APOA1 Apolipoprotein A-I in Macaca mulatta

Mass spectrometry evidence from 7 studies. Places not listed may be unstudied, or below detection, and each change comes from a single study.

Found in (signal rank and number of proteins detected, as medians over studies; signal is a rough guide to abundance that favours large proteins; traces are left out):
cerebrospinal fluid [no. 9 of 750 (1 study)]
ovary [no. 40 of 4400 (1 study)]
adrenal gland [no. 59 of 7100 (1 study)]
uterus [no. 51 of 4800 (1 study)]
femoral vein [no. 43 of 3300 (1 study)]
femoral artery [no. 66 of 3500 (1 study)]
carotid artery [no. 80 of 4500 (1 study)]
stomach [no. 110 of 6600 (1 study)]
pituitary gland [no. 120 of 7200 (1 study)]
fallopian tube [no. 110 of 6400 (1 study)]
kidney [no. 110 of 5900 (1 study)]
lung [no. 110 of 6200 (1 study)]
thyroid gland [no. 110 of 5000 (1 study)]
ileocecum [no. 120 of 5300 (1 study)]
aortic arch [no. 120 of 4800 (1 study)]
facial skin [no. 110 of 3400 (1 study)]
spleen [no. 160 of 6400 (1 study)]
heart [no. 120 of 3300 (1 study)]
cecum [no. 180 of 6500 (1 study)]
thymus [no. 180 of 6800 (1 study)]
liver [no. 160 of 4900 (1 study)]
skin of back [no. 170 of 5300 (1 study)]
duodenum [no. 180 of 5900 (1 study)]
aqueous humor [no. 41 of 170 (1 study)]
pancreas [no. 240 of 5300 (1 study)]
seminal plasma [no. 190 of 1600 (1 study)]
entorhinal cortex [no. 250 of 1300 (1 study)]
skeletal muscle [no. 360 of 2000 (1 study)]
frontal pole [no. 620 of 6000 (1 study)]
primary visual cortex [no. 310 of 1200 (1 study)]
hypothalamus [no. 710 of 6100 (1 study)]
supramarginal gyrus [no. 770 of 6200 (1 study)]
superior temporal gyrus [no. 860 of 6000 (1 study)]
dorsolateral prefrontal cortex [no. 490 of 1100 (1 study)]
hippocampus [no. 1400 of 5800 (1 study)]

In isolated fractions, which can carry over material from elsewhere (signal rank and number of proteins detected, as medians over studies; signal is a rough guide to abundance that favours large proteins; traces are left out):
amniotic fluid, depleted of abundant proteins [no. 18 of 1300 (1 study)]
blood plasma, depleted of abundant proteins [no. 62 of 300 (1 study)]

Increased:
rejection ongoing vs surviving non-rejected graft, in aqueous humor of rhesus macaques with porcine corneal xenografts: 14x (n=5)
graft rejection vs surviving non-rejected graft, in aqueous humor of rhesus macaques with porcine corneal xenografts: 13x (n=5)

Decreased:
gestation day 110 vs day 85, in albumin-depleted amniotic fluid from pregnant rhesus macaques: 1.7x (n=7)
gestation day 135 vs day 85, in albumin-depleted amniotic fluid from pregnant rhesus macaques: 2x (n=7)